Human cytomegalovirus Transcriptional regulator UL34 (UL34)

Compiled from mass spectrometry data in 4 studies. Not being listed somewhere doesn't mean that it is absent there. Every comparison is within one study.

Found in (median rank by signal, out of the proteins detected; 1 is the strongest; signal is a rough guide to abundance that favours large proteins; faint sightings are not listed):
HFFF-TERT fibroblasts (Homo sapiens with Human betaherpesvirus 5) | no. 370 of 7800 (1 study)
HFFF2 cells (Homo sapiens with Human betaherpesvirus 5) | no. 400 of 6800 (1 study)

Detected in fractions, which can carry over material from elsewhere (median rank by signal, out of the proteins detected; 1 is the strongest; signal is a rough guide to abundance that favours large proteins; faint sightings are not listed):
virions (Human betaherpesvirus 5 with Homo sapiens) | no. 530 of 2300 (2 studies, 420 to 640)